**CTDSPL CTD small phosphatase-like protein in Homo sapiens [O15194]**

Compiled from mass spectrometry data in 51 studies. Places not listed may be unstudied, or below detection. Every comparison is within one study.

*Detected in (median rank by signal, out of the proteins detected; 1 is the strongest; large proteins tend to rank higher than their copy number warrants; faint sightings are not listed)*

  platelets	#1500 of 3500 (5 studies, 1100 to 2300)
  HCT-15 cells	#2300 of 5400 (1 study)
  blood platelets	#2400 of 3700 (2 studies, 1900 to 2900)
  N/TERT-1 keratinocytes	#3300 of 6900 (1 study)
  SW480 cells	#4300 of 8500 (3 studies, 4100 to 4700)
  MCF10A cells	#3800 of 6300 (1 study)
  Huh7 cells	#4100 of 7400 (1 study)
  peripheral blood mononuclear cells	#4100 of 6600 (1 study)
  prostate cancer organoids	#4400 of 7100 (1 study)
  proximal tubular epithelial cells	#4200 of 6400 (1 study)
  skin organoid epidermis	#4600 of 7100 (1 study)
  Calu-3 cells	#4800 of 7400 (1 study)
  Caco-2 cells (Homo sapiens with Severe acute respiratory syndrome coronavirus 2)	#4900 of 7400 (1 study)
  HCT116 cells	#4800 of 6900 (2 studies, 3700 to 5800)
  Calu-3 cells (Homo sapiens with Severe acute respiratory syndrome coronavirus 2)	#4900 of 7400 (1 study)
  Caco-2 cells	#4900 of 7400 (1 study)
  PSN1 cells	#5700 of 8900 (1 study)
  DLD-1 cells	#5600 of 8100 (2 studies, 4500 to 6700)

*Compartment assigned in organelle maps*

  plasma membrane (UniProt gives nucleus)	HFFF2 cells, U2OS cells, HEK293 cells
  endoplasmic reticulum, including peroxisome (UniProt gives nucleus)	HCC827 cells

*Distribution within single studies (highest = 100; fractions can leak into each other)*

  prostate cancer cell lines 100, endometrium cancer cell lines 98, esophagus cancer cell lines 90, stomach cancer cell lines 88, down to haematopoietic and lymphoid cancer cell lines 34
  CAL-51 cells 100, HCC1143 cells 86, T47D cells 64, MDA-MB-157 cells 63, down to MCF7 cells 27
  SUM185PE cells 100, MDA-MB-468 cells 82, MDA-MB-231 cells 76, BT-549 cells 64, down to HCC2157 cells 45
  SUP-B15 cells 100, COG-LL-355h cells 67, RPMI-8402 cells 63, TMD5 cells 63, down to MOLT-16 cells 6
  fractions of MDA-MB-231 cells: blebbisomes 100, motile vesicles 69, small extracellular vesicles 55, large extracellular vesicles 26

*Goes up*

  extracellular vesicles isolated from human amniotic fluid; term vs second trimester gestation: 2.7× (n=6)
  cultured human cells (FamC set); Torin plus CK2 inhibitor vs Torin alone: 1.4× (n=4)
  embryoid bodies differentiated from human HS980 embryonic stem cells vs human HS980 embryonic stem cells; embryoid body differentiation vs undifferentiated stem cells: 1.7× (n=3)
  human HFFF-TERT fibroblasts; MG132 (from 2 h after infection) vs no MG132, in vaccinia virus infection at 12 h: 1.3× (n=3)
  human iPSC-derived cardiomyocytes; day 60 vs day 5 of maturation, cTnC D65A mutant: 2.8× (n=3)
  human induced pluripotent stem cells differentiated into keratinocytes in culture; day 17 of differentiation vs day 0: 2.3× (n=5)
  human MDA-MB-231 breast cancer cells; palbociclib (7 days) vs DMSO, in serum-containing medium: 1.7× (n=2)

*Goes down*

  human Calu-3 lung adenocarcinoma cells; ancestral SARS-CoV-2 (7 days) vs not infected: 1.3× (n=3)
  patient-derived GNS166 glioma stem cells cultured as adherent neural stem cell cultures; 5 µM FRB44 vs untreated: 1.8× (n=4)
  patient-derived GNS166 glioma stem cells cultured as adherent neural stem cell cultures; 5 µM FRB56 vs untreated: 2.5× (n=4)
  human HCCLM3 hepatocellular carcinoma cells; TGFB1 (10 ng/mL, 48 h) vs untreated: quantified only in untreated (n=3)
  human HEK293T cells; ATP5PD knockout vs wild type: 1.6× (n=3)
  human HEK293T cells; miR-34a vs negative control siRNA: 1.6× (n=5)
  human HEK293T cells; abasic-modified miR-34a vs negative control siRNA: 1.6× (n=5)
  H9 human embryonic stem cells differentiating into induced neurons by NGN2 induction; day 1 vs day 0 of neuronal differentiation: 1.3× (n=2)
  H9 human embryonic stem cells differentiating into induced neurons by NGN2 induction; day 2 vs day 0 of neuronal differentiation: 1.8× (n=2)
  H9 human embryonic stem cells differentiating into induced neurons by NGN2 induction; day 4 vs day 0 of neuronal differentiation: 3.2× (n=2)
  H9 human embryonic stem cells differentiating into induced neurons by NGN2 induction; day 6 vs day 0 of neuronal differentiation: 2.7× (n=2); this study has 3 more such comparisons
  early-stage non-small cell lung cancer tumours; large cell neuroendocrine carcinoma vs adenocarcinoma: 1.5× (n=10)
  in vitro differentiated human SGBS adipocytes; 10 µM TBBPS vs DMSO (4 days): 1.5× (n=4)
  in vitro differentiated human SGBS adipocytes; 10 µM TCBPA vs DMSO (4 days): 1.6× (n=4)
  human SH-SY5Y neuroblastoma cells; differentiation for 10 days vs undifferentiated, wild type: 2.4× (n=3)
  human SW1222 colorectal cancer cells; acidic pH 6.4 vs pH 7.4, both in hypoxia: 1.6× (n=3)
  human naive pluripotent stem cells differentiated in 2D culture toward trophectoderm; 2% DMSO vs N2B27 medium without DMSO: 1.7×

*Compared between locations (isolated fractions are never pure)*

  Homo sapiens; HCT116 vs HCT15 cells, both with BSA vehicle: 2.2× lower (n=6)

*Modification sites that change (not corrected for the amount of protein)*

  S28 phosphorylation (O15194): human PANC-1 pancreatic carcinoma cells; vvDD-IL2 vaccinia virus infection vs mock: 1.4× higher (n=4)
  S33 phosphorylation (O15194): human liver cancer cells; PIM3 overexpression vs control: 1.7× higher (n=3)
  S33 phosphorylation (O15194): human PANC-1 pancreatic carcinoma cells; vvDD-IL2 vaccinia virus infection vs mock: 1.4× higher (n=4)
  S89 phosphorylation (O15194): human DLD-1 cells; 10% serum (10 min) vs untreated: 2.9× higher (n=4)